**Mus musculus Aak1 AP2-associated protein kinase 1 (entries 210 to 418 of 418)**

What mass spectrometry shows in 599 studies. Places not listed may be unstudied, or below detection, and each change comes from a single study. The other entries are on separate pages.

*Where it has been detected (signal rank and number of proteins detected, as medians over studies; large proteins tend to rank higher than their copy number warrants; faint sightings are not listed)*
pelvis [rank 3100 of 6100 (1 study)]
Paneth cells [rank 2700 of 4600 (1 study)]
brown adipose tissue [rank 2900 of 5300 (6 studies, 1200 to 3800)]
ileum [rank 3100 of 6100 (1 study)]
peritoneal exudate cells [rank 2800 of 4700 (1 study)]
gastric epithelial cells [rank 2700 of 4400 (1 study)]
kidney medullary cells [rank 2600 of 4200 (1 study)]
N9 microglia [rank 3300 of 6300 (1 study)]
embryo [rank 3000 of 5400 (2 studies, 3000 to 3100)]
neuroblastoma tumor [rank 3800 of 8200 (2 studies, 3700 to 3900)]
epididymal white adipose tissue [rank 3300 of 6200 (3 studies, 2100 to 3800)]
bone marrow monocytes [rank 2700 of 4100 (1 study)]
adipose tissue [rank 3400 of 6500 (1 study)]
LLC cells [rank 3200 of 5500 (1 study)]
embryonic stem cells [rank 3100 of 5300 (15 studies, middle half 2700 to 3600)]
microglia [rank 3400 of 6300 (7 studies, 1900 to 3700)]
gastruloids [rank 3200 of 5500 (1 study)]
intestinal epithelial cells [rank 3700 of 7300 (1 study)]
visceral adipose tissue [rank 4100 of 8700 (1 study)]
IMG microglial cells [rank 3900 of 7700 (2 studies, 3800 to 3900)]
subcutaneous adipose tissue [rank 4100 of 8700 (1 study)]
bone marrow inflammatory monocytes [rank 3600 of 6700 (1 study)]
pancreatic cancer organoids [rank 3200 of 5100 (1 study)]
peritoneal mast cells [rank 3100 of 4700 (1 study)]
CGR8 cells [rank 3500 of 6000 (1 study)]
forearm bone [rank 3600 of 6400 (1 study)]
liver [rank 3500 of 5800 (37 studies, middle half 3100 to 3800)]
colon [rank 4200 of 8200 (4 studies, 1900 to 5600)]
splenic red pulp macrophages [rank 3900 of 6400 (1 study)]
hematopoietic progenitor cells [rank 4000 of 6600 (1 study)]
C2C12 myotubes [rank 3600 of 5400 (2 studies, 2500 to 4700)]
AML cells [rank 3700 of 5600 (1 study)]
NSC-34 cells [rank 4100 of 6300 (1 study)]
colon epithelium (Mus musculus with Citrobacter rodentium) [rank 4200 of 6300 (1 study)]
hepatoma cells [rank 5200 of 8600 (1 study)]

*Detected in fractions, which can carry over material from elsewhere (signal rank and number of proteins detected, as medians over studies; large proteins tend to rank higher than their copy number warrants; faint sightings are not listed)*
cerebral cortex, synaptic fraction [rank 87 of 1700 (1 study)]
brain, membranes [rank 150 of 3900 (3 studies, 130 to 680)]
hippocampus, FACS-sorted mossy fiber synaptosomes [rank 140 of 2400 (1 study)]
brain, peptide fraction (molecular weight cut-off filtrate) [rank 70 of 630 (1 study)]
brain, synaptoneurosomes [rank 220 of 4300 (1 study)]
cerebral cortex, synaptoneurosomes [rank 260 of 5500 (2 studies, 240 to 280)]
brain, synaptic vesicles [rank 230 of 3100 (1 study)]
hippocampus, cytosol [rank 380 of 7800 (1 study)]
brain, synaptosomes [rank 180 of 1800 (1 study)]
cerebral cortex, synaptosomes [rank 370 of 6400 (2 studies, 280 to 470)]
cerebral cortex, cytosol [rank 530 of 8200 (1 study)]
striatum synaptosomes, synaptosomes [rank 300 of 2500 (1 study)]
brain and spinal cord, myelin [rank 450 of 4400 (1 study)]
hippocampus, synaptosomes [rank 430 of 3900 (6 studies, 210 to 550)]
striatum, synaptosomes [rank 650 of 7800 (1 study)]
hippocampus, synaptic membranes [rank 400 of 2900 (1 study)]
cortical neuron neurites, neurites [rank 530 of 4500 (1 study)]
spinal cord, insoluble fraction [rank 530 of 3800 (1 study)]
synaptosomes [rank 420 of 2300 (2 studies, 400 to 440)]
brain, mitochondria [rank 470 of 2700 (2 studies, 400 to 530)]
hippocampus, P2 membrane fraction [rank 480 of 2900 (1 study)]
retina, membranes [rank 470 of 2600 (2 studies, 250 to 700)]
frontal cortex, synaptosomes [rank 510 of 2800 (1 study)]
cerebellum, synaptic membranes [rank 530 of 3000 (1 study)]
inferior colliculus, synaptosome-enriched P2 fraction [rank 660 of 4700 (1 study)]
striatum, synaptic membranes [rank 500 of 2700 (2 studies)]
prefrontal cortex, synaptic membranes [rank 550 of 3100 (1 study)]
cortical neurons, membranes [rank 490 of 2100 (1 study)]
hippocampus, soluble fraction [rank 440 of 1500 (1 study)]
cortical neuron soma, soma [rank 1100 of 5800 (1 study)]
heart, decellularized extracellular matrix [rank 770 of 2600 (1 study)]
MH-S cells, extracellular vesicles [rank 980 of 4300 (1 study)]
primary myoblasts, cytoplasm [rank 1100 of 3800 (1 study)]
C2C12 cells, cytoplasm [rank 1600 of 6900 (1 study)]
bone marrow, membranes [rank 2100 of 8500 (1 study)]

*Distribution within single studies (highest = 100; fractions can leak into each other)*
podocytes 100, glomerular endothelial cells 55, mesangial cells 36
brain 100, kidney 9, liver 8
thymus 100, spleen 38
cultured microglia 100, BV-2 cells 55, microglia 45
brain 100, kidney 19, liver 16
brain 100, lung 19, kidney 18, stomach 13, down to small intestine 6
dorsal spinal cord 100, sciatic nerve 72, dorsal root ganglion 41, paw skin 18
fractions of 4T1 cells: 2800 g pellet 100, large extracellular vesicles 74, small extracellular vesicles 63, blebbisomes 42

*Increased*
TLR9 ligand added vs none, in wild-type B cells stimulated with anti-IgM and anti-CD40 — splenic CD23+ B cells from mice, purified and stimulated in vitro — 1.6-fold (n=4)
TLR9 ligand added vs none, in Rock1 knockout B cells stimulated with anti-IgM and anti-CD40 — splenic CD23+ B cells from mice, purified and stimulated in vitro — 1.6-fold (n=4)
4 weeks vs 1 week of age — brain of C57BL/6J mice — 3.1-fold (n=9)
ethanol vs untreated, in wild-type cells — mouse kidney medullary (KM) cells — 2.2-fold (n=3)
ethanol vs untreated, in Bbs4 knockout cells — mouse kidney medullary (KM) cells — 2.2-fold (n=3)
Slc33a1 knockout with empty vector vs Slc33a1 cDNA add-back — Slc33a1 knockout KPK mouse lung cancer cells — 1.4-fold (n=3)
advanced NASH (fibrotic) vs normal — liver of mice — 1.7-fold (n=8)
hepatocyte-specific Atg7 knockout vs control — cytoplasmic fraction of livers from 3-month-old C57BL/6 mice — 2.9-fold
hepatocyte Atg7 knockout with p62 S351A vs control — cytoplasmic fraction of livers from 3-month-old C57BL/6 mice — 2.3-fold
IL-4 vs untreated — cultured primary mouse mast cells — 1.9-fold (n=4)
IgE and IL-4 vs untreated — cultured primary mouse mast cells — 1.8-fold (n=4)
IL-4 and IL-33 vs untreated — cultured primary mouse mast cells — 1.9-fold (n=4)
IgE, IL-4 and IL-33 vs untreated — cultured primary mouse mast cells — 1.6-fold (n=4)
IFN-γ and LPS (24 h) vs untreated — mouse RAW264.7 macrophage cell line — 2.1-fold (n=3, technical repeats)

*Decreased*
anti-IgM (40 h) vs naive — B cells purified from lymph nodes of adult C57BL/6 mice — 1.5-fold (n=3)
anti-IgM + anti-CD40 (40 h) vs naive — B cells purified from lymph nodes of adult C57BL/6 mice — 1.7-fold (n=3)
anti-IgM + anti-CD40 + IL-4 (40 h) vs naive — B cells purified from lymph nodes of adult C57BL/6 mice — 1.9-fold (n=3)
anti-IgM + IL-4 (40 h) vs naive — B cells purified from lymph nodes of adult C57BL/6 mice — 1.7-fold (n=3)
CD3/CD28 activation for 24 h vs non-stimulated, empty vector — primary CD4+ T cells from mice transduced with an empty vector — 1.7-fold (n=4)
CD3/CD28 activation for 48 h vs non-stimulated, empty vector — primary CD4+ T cells from mice transduced with an empty vector — 2.1-fold (n=4)
CD3/CD28 stimulation for 48 h vs not stimulated, Foxk1 knockout — CD8+ T cells from wild-type mice — 2.9-fold (n=4)
wild-type C. rodentium-attached cells (6 dpi) vs uninfected — EpCAM+ colonic epithelial cells sorted from distal colon of C57BL/6 mice — 2-fold (n=3)
CRM12 C. rodentium-attached cells (6 dpi) vs uninfected — EpCAM+ colonic epithelial cells sorted from distal colon of C57BL/6 mice — 1.9-fold (n=3)
CYLD-deficient vs wild-type, day 3 of reprogramming — mouse embryonic fibroblasts and early iPSC colonies during reprogramming with Yamanaka factors — 1.5-fold (n=3)
CYLD-deficient vs wild-type, day 4 of reprogramming — mouse embryonic fibroblasts and early iPSC colonies during reprogramming with Yamanaka factors — 1.6-fold (n=3)
serum/LIF steady state vs 2iL ground state — mouse E14Tg2a embryonic stem cells — 3-fold (n=3)
epiblast-like stem cells (72 h) vs 2iL ground state — mouse E14Tg2a embryonic stem cells — 1.6-fold (n=3)
2iL to serum/LIF for 3 days vs 2iL — mouse E14Tg2a embryonic stem cells — 1.7-fold (n=3)
2iL to serum/LIF for 7 days vs 2iL — mouse E14Tg2a embryonic stem cells — 1.6-fold (n=3)
wild-type Citrobacter rodentium infection vs uninfected — intestinal epithelial cells isolated from the colon of mice — 1.3-fold (n=2)
Foxn1 overexpression vs GFP control, both in normoxia — cultured mouse keratinocytes co-cultured with dermal fibroblasts — 6.3-fold
p62 T352A knock-in vs p62 wild type, both with hepatocyte Atg7 knockout — cytoplasmic fraction of livers from 3-month-old C57BL/6 mice — 2.2-fold
osmotic stress (sucrose 450 mosm/L, 24 h) vs control medium, both mock transfected — mouse embryonic fibroblast (MEF) cells — 1.6-fold (n=5)
osmotic stress (sucrose 450 mosm/L, 24 h) vs control medium, both Bpgm knockdown — mouse embryonic fibroblast (MEF) cells — 1.6-fold (n=5)
24 h activation with anti-CD3/CD28 vs resting, young mice — naive CD4+ T cells purified from spleens of mice — 1.9-fold (n=3)
valinomycin vs vehicle — mouse NIH-3T3 fibroblasts — 1.7-fold (n=3)
Mfn2 knockout vs control, at 8 weeks — YFP-high sorted Purkinje neurons of mice — 1.6-fold (n=3)

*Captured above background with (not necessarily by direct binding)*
FLAG-REPS1 pull-down vs FLAG-control pull-down — anti-FLAG pull-downs from differentiated mouse C2C12 myotubes — quantified only in FLAG-REPS1 (n=6)
AP-2 alpha immunoprecipitation vs control IgG immunoprecipitation — anti-AP-2 alpha and control IgG immunoprecipitates from cerebellum of 8-week-old wild-type mice — 120-fold (n=4)
BirA*-Roquin-1 pull-down vs BirA* alone — streptavidin pull-downs of BirA*-fusion proximity labeling in mouse embryonic fibroblasts (MEFs) — 4.5-fold (n=4)
BIN1 isoform 1-TurboID vs cytosolic TurboID proximity labeling — streptavidin pull-downs of TurboID-biotinylated proteins from hippocampus-cortex of adult C57BL/6J mice expressing TurboID in neurons after 5 days of biotin in drinking water — 2.8-fold (n=9)
BirA*-LPP proximity labelling vs BirA* alone — streptavidin pull-downs of biotinylated proteins from mouse im-PSC-C2 pancreatic fibroblasts — 4.9-fold (n=3)
BirA*-TRIP6 proximity labelling vs BirA* alone — streptavidin pull-downs of biotinylated proteins from mouse im-PSC-C2 pancreatic fibroblasts — 2.7-fold (n=3)
BirA*-zyxin proximity labelling vs BirA* control — streptavidin pull-downs of biotinylated proteins from mouse im-PSC-C2 pancreatic fibroblasts — 3.1-fold (n=3)
Advillin-Cre TurboID vs Cre-negative control, both given biotin water — streptavidin pull-downs from plantar paw skin of adult mice fed biotin water — 3.2-fold (n=9)
STAT1-BirA* vs BirA*-NLS control, untreated — streptavidin BioID pull-downs from doxycycline-induced BirA* fusion-expressing mouse RAW 264.7 macrophages — 2.2-fold (n=3)
VCAM1 co-IP vs control IgG co-IP — anti-VCAM1 and control IgG co-immunoprecipitations from hippocampal synaptosomes of mice — 2.7-fold (n=4)
CD5 pull-down from wild-type vs Cd5-knockout thymocytes, both pervanadate-treated — anti-CD5 pull-downs from mouse thymocytes — 3-fold (n=8)

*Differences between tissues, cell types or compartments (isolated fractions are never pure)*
MDVs vs parental mitochondria, PINK1 knockout — Mus musculus brain — 11-fold lower (n=3)
brain capillary fraction vs whole brain lysate — Mus musculus — 1.7-fold lower (n=4)
isolated brain endothelial cells vs full brain tissue — Mus musculus — 6.1-fold lower (n=4)
dentate gyrus granule cells vs CA pyramidal cells — Mus musculus — 1.8-fold lower (n=2)
dorsal spinal cord vs dorsal root ganglia — Mus musculus — 2.4-fold higher (n=6)
kidney vs brain — Mus musculus — 11-fold lower (n=2)
kidney vs brain — Mus musculus — 5.4-fold lower (n=2)
kidney vs liver, ZT4 — Mus musculus nuclear extract — 2.7-fold higher (n=3)
kidney vs liver, ZT7 — Mus musculus nuclear extract — 2.1-fold higher (n=3)
kidney vs liver, ZT10 — Mus musculus nuclear extract — 3.5-fold higher (n=3)
liver vs brain — Mus musculus — 13-fold lower (n=2)
liver vs brain — Mus musculus — 6.3-fold lower (n=2)
lung vs liver — Mus musculus membranes — 17-fold lower (n=3)
lung vs liver, ZT7 — Mus musculus nuclear extract — 2.5-fold higher (n=3)
lung vs liver, ZT10 — Mus musculus nuclear extract — 3.1-fold higher (n=3)
nucleus vs whole cell input — mouse neural stem cells — 1.8-fold lower (n=4)
nucleus vs cytosol — mouse neural stem cells — 1.7-fold lower (n=4)
podocytes vs endothelial cells — Mus musculus — 1.8-fold higher (n=5)
outer nuclear layer vs photoreceptor segments, in control mice — Mus musculus — 2.1-fold lower (n=6)
TIS vs parental cell lysate — Mus musculus T-cell blasts — 2-fold higher (n=3)
thymus vs spleen — Mus musculus — 2-fold higher (n=3)

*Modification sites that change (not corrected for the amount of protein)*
S21 phosphorylation (Q3UHJ0): dexamethasone vs untreated, both unstimulated — mouse 3T3-L1 adipocytes differentiated in culture — 2.5-fold lower (n=4)
S616 phosphorylation (Q3UHJ0): insulin (100 nM, 10 min) vs no insulin, in control cells — mouse 3T3-L1 adipocytes differentiated in culture — 4.8-fold higher (n=6)
S616 phosphorylation (Q3UHJ0): dexamethasone vs untreated, both unstimulated — mouse 3T3-L1 adipocytes differentiated in culture — 2.8-fold higher (n=4)
S616 phosphorylation (Q3UHJ0): 32 °C vs 37 °C, both in 350 mOsm/l medium — quiescent primary lung fibroblasts from mice, grown to confluence in culture — 1.4-fold lower (n=2)
S635 phosphorylation (Q3UHJ0): dexamethasone vs untreated, both insulin-stimulated — mouse 3T3-L1 adipocytes differentiated in culture — 3.4-fold higher (n=4)
S635 phosphorylation (Q3UHJ0): TNF vs untreated, both insulin-stimulated — mouse 3T3-L1 adipocytes differentiated in culture — 1.5-fold higher (n=4)
S635 phosphorylation (Q3UHJ0): antimycin A vs untreated, both insulin-stimulated — mouse 3T3-L1 adipocytes differentiated in culture — 1.7-fold higher (n=4)
S635 phosphorylation (Q3UHJ0): dexamethasone vs untreated, both unstimulated — mouse 3T3-L1 adipocytes differentiated in culture — 2.6-fold higher (n=4)
S635 phosphorylation (Q3UHJ0): P301S (PS19) tauopathy model vs wild type — brain (anterior left hemisphere) of mice — 1.9-fold higher (n=4)
S635 phosphorylation (Q3UHJ0): 72 h of epiblast-like cell induction vs untreated — mouse embryonic stem cells (E14TG2a) differentiated towards epiblast-like cells — 5.7-fold lower (n=4)
S635 phosphorylation (Q3UHJ0): high KCl (56 mM, 5 min) vs low KCl (5.6 mM, 5 min) — cultured hippocampal neurons from mouse embryos (DIV21) — 2.2-fold lower (n=4)
S635 phosphorylation (Q3UHJ0): TrkC D240A;D242A knock-in vs wild type — hippocampus of 4-week-old mice — 1.3-fold higher (n=4)
S635 phosphorylation (Q3UHJ0): 450 mOsm/l medium vs 350 mOsm/l control, both at 37 °C — quiescent primary lung fibroblasts from mice, grown to confluence in culture — 2.1-fold higher (n=2)
S635 phosphorylation (Q3UHJ0): Fgfr2 lacking exon 18 overexpression vs GFP — mouse NMuMG mammary epithelial cells stably expressing the indicated construct — 1.7-fold lower (n=4)
S650 phosphorylation (Q3UHJ0): high KCl (56 mM, 5 min) vs low KCl (5.6 mM, 5 min) — cultured hippocampal neurons from mouse embryos (DIV21) — 2.8-fold lower (n=4)
S650 phosphorylation (Q3UHJ0): TrkC D240A;D242A knock-in vs wild type — hippocampus of 4-week-old mice — 1.3-fold higher (n=4)
S668 phosphorylation (Q3UHJ0): LY2090314 (100 nM, 20 min) vs DMSO — mouse 3T3-L1 adipocytes differentiated in culture — 2.3-fold higher (n=4)
S668 phosphorylation (Q3UHJ0): dexamethasone vs untreated, both insulin-stimulated — mouse 3T3-L1 adipocytes differentiated in culture — 2.2-fold higher (n=4)
S668 phosphorylation (Q3UHJ0): K3 tauopathy model vs wild type, both vehicle-treated — left brain hemisphere (without cerebellum) of male mice — 1.7-fold lower (n=4)
S668 phosphorylation (Q3UHJ0): 5 min of epiblast-like cell induction vs untreated — mouse embryonic stem cells (E14TG2a) differentiated towards epiblast-like cells — 3.6-fold higher (n=4)
S668 phosphorylation (Q3UHJ0): 1 h of epiblast-like cell induction vs untreated — mouse embryonic stem cells (E14TG2a) differentiated towards epiblast-like cells — 4.9-fold higher (n=4)
S668 phosphorylation (Q3UHJ0): 6 h of epiblast-like cell induction vs untreated — mouse embryonic stem cells (E14TG2a) differentiated towards epiblast-like cells — 5.6-fold higher (n=4)
S668 phosphorylation (Q3UHJ0): 24 h of epiblast-like cell induction vs untreated — mouse embryonic stem cells (E14TG2a) differentiated towards epiblast-like cells — 4.4-fold higher (n=4)
S668 phosphorylation (Q3UHJ0): 72 h of epiblast-like cell induction vs untreated — mouse embryonic stem cells (E14TG2a) differentiated towards epiblast-like cells — 2.3-fold higher (n=4)
S668 phosphorylation (Q3UHJ0): high KCl (56 mM, 5 min) vs low KCl (5.6 mM, 5 min) — cultured hippocampal neurons from mouse embryos (DIV21) — 1.9-fold lower (n=4)
S674 phosphorylation (Q3UHJ0): dexamethasone vs untreated, both insulin-stimulated — mouse 3T3-L1 adipocytes differentiated in culture — 2.8-fold higher (n=4)
S674 phosphorylation (Q3UHJ0): MEK inhibitor vs DMSO — mouse Ba/F3 pro-B cells expressing JAK2 V617F — quantified only in DMSO (n=4)
S674 phosphorylation (Q3UHJ0): ErbB2 knock-in with ERRα knockout vs wild type — hearts of 15-week-old male FVB mice — 6.8-fold lower (n=5)
S676 phosphorylation (Q3UHJ0): ruxolitinib and EPO vs EPO alone, wild-type JAK2 — mouse Ba/F3 pro-B cells expressing JAK2 — 4.2-fold lower (n=4)
S676 phosphorylation (Q3UHJ0): high KCl (56 mM, 5 min) vs low KCl (5.6 mM, 5 min) — cultured hippocampal neurons from mouse embryos (DIV21) — 1.3-fold lower (n=4)
S7 phosphorylation (Q3UHJ0): TrkC D240A;D242A knock-in vs wild type — cortex of 4-6 week-old mice — 1.6-fold higher (n=4)
S729 phosphorylation (Q3UHJ0): 32 °C vs 37 °C, both in 350 mOsm/l medium — quiescent primary lung fibroblasts from mice, grown to confluence in culture — 1.4-fold higher (n=2)
S795 phosphorylation (Q3UHJ0): TrkC D240A;D242A knock-in vs wild type — hippocampus of 4-week-old mice — 1.5-fold higher (n=4)
S844 phosphorylation (Q3UHJ0): BCNU and auranofin (2 h) vs untreated, both stimulated with insulin — 3T3-L1 adipocytes differentiated in culture from fibroblasts — 3-fold higher (n=4)
S844 phosphorylation (Q3UHJ0): insulin (100 nM, 10 min) vs no insulin, in control cells — mouse 3T3-L1 adipocytes differentiated in culture — 16-fold higher (n=6)
S844 phosphorylation (Q3UHJ0): insulin (100 nM, 10 min) vs no insulin, in MPQ-treated cells — mouse 3T3-L1 adipocytes differentiated in culture — quantified only in MPQ insulin (n=4)
S844 phosphorylation (Q3UHJ0): chronic insulin vs untreated, both insulin-stimulated — mouse 3T3-L1 adipocytes differentiated in culture — 12-fold lower (n=4)
S844 phosphorylation (Q3UHJ0): EPO vs untreated, wild-type JAK2 — mouse Ba/F3 pro-B cells expressing JAK2 — 1.8-fold higher (n=4)
S844 phosphorylation (Q3UHJ0): ruxolitinib and EPO vs EPO alone, wild-type JAK2 — mouse Ba/F3 pro-B cells expressing JAK2 — 5.5-fold lower (n=4)
S844 phosphorylation (Q3UHJ0): Ybx1 shRNA knockdown vs non-targeting shRNA — mouse Ba/F3 pro-B cells expressing JAK2 V617F — 1.5-fold lower (n=4)
S844 phosphorylation (Q3UHJ0): 5 min of epiblast-like cell induction vs untreated — mouse embryonic stem cells (E14TG2a) differentiated towards epiblast-like cells — 4.2-fold higher (n=4)
S932 phosphorylation (Q3UHJ0): high KCl (56 mM, 5 min) vs low KCl (5.6 mM, 5 min) — cultured hippocampal neurons from mouse embryos (DIV21) — 2.6-fold lower (n=4)
S936 phosphorylation (Q3UHJ0): pilocarpine-induced status epilepticus vs mock treatment, both 4 h after, diazepam given to both — hippocampus of adult male C57BL/6N mice — 1.4-fold higher (n=4)
T389 phosphorylation (Q3UHJ0): etoposide (0.5 µM, 4 h) vs untreated — mouse embryonic stem cells grown in SILAC medium — 3.1-fold lower (n=2)
T389 phosphorylation (Q3UHJ0): high KCl (56 mM, 5 min) vs low KCl (5.6 mM, 5 min) — cultured hippocampal neurons from mouse embryos (DIV21) — 3.4-fold lower (n=4)
T389 phosphorylation (Q3UHJ0): day 3 vs day 1 after plating, wild-type Erk1 — mouse NIH3T3 cell clones stably expressing human Erk1 — 2.9-fold lower (n=3)
T389 phosphorylation (Q3UHJ0): day 3 vs day 1 after plating, Erk1 R84S — mouse NIH3T3 cell clones stably expressing human Erk1 — 2.1-fold lower (n=3)
T460 phosphorylation (Q3UHJ0): high KCl (56 mM, 5 min) vs low KCl (5.6 mM, 5 min) — cultured hippocampal neurons from mouse embryos (DIV21) — 2.3-fold lower (n=4)
T604 phosphorylation (Q3UHJ0): dexamethasone vs untreated, both insulin-stimulated — mouse 3T3-L1 adipocytes differentiated in culture — 2-fold higher (n=4)
T604 phosphorylation (Q3UHJ0): dexamethasone vs untreated, both unstimulated — mouse 3T3-L1 adipocytes differentiated in culture — 2-fold higher (n=4)
T604 phosphorylation (Q3UHJ0): 72 h of epiblast-like cell induction vs untreated — mouse embryonic stem cells (E14TG2a) differentiated towards epiblast-like cells — 1.8-fold lower (n=4)
T618 phosphorylation (Q3UHJ0): P301S (PS19) tauopathy model vs wild type — brain (anterior left hemisphere) of mice — 1.7-fold lower (n=4)
T638 phosphorylation (Q3UHJ0): high KCl (56 mM, 5 min) vs low KCl (5.6 mM, 5 min) — cultured hippocampal neurons from mouse embryos (DIV21) — 2-fold lower (n=4)
T651 phosphorylation (Q3UHJ0): dexamethasone vs untreated, both insulin-stimulated — mouse 3T3-L1 adipocytes differentiated in culture — 8.4-fold higher (n=4)
T651 phosphorylation (Q3UHJ0): antimycin A vs untreated, both insulin-stimulated — mouse 3T3-L1 adipocytes differentiated in culture — 8.3-fold higher (n=4)
T651 phosphorylation (Q3UHJ0): chronic insulin vs untreated, both unstimulated — mouse 3T3-L1 adipocytes differentiated in culture — 3.8-fold lower (n=4)
T651 phosphorylation (Q3UHJ0): dexamethasone vs untreated, both unstimulated — mouse 3T3-L1 adipocytes differentiated in culture — 2.7-fold higher (n=4)
T651 phosphorylation (Q3UHJ0): antimycin A vs untreated, both unstimulated — mouse 3T3-L1 adipocytes differentiated in culture — 2.9-fold higher (n=4)
T671 phosphorylation (Q3UHJ0): high KCl (56 mM, 5 min) vs low KCl (5.6 mM, 5 min) — cultured hippocampal neurons from mouse embryos (DIV21) — 2.5-fold lower (n=4)
T672 phosphorylation (Q3UHJ0): JAK2 V617F vs wild-type JAK2, both untreated — mouse Ba/F3 pro-B cells expressing JAK2 — 2-fold lower (n=4)
T672 phosphorylation (Q3UHJ0): ErbB2 knock-in with ERRα knockout vs wild type — hearts of 15-week-old male FVB mice — 15-fold lower (n=5)
T672 phosphorylation (Q3UHJ0): high KCl (56 mM, 5 min) vs low KCl (5.6 mM, 5 min) — cultured hippocampal neurons from mouse embryos (DIV21) — 3.6-fold lower (n=4)